# XP_005671982.1 lupus La protein, Sus scrofa

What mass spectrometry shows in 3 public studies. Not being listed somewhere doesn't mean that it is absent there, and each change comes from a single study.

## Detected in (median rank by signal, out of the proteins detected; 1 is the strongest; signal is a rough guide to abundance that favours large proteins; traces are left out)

* muscle satellite cells: rank 370 of 2700 (1 study)
* skeletal muscle (thigh): rank 730 of 1700 (1 study)
* skeletal muscle (upper arm): rank 720 of 1600 (1 study)
* skeletal muscle: rank 860 of 2100 (1 study)
* heart: rank 950 of 1700 (1 study)